# Danio rerio synpo2lb Synaptopodin 2-like b [U3JAM7]

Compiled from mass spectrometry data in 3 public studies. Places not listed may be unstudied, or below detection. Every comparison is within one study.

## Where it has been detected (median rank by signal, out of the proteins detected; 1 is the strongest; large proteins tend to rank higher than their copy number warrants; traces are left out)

- ventricle; no. 260 of 5000 (1 study)
- atrium; no. 320 of 5300 (1 study)
- heart; no. 720 of 1200 (1 study)

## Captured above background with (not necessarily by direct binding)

- ventricles of adult zebrafish hearts; fully decellularized vs native whole ventricles: quantified only in fully decellularized (n=3)
- ventricles of adult zebrafish hearts; half-decellularized vs native whole ventricles: quantified only in half decellularized (n=3)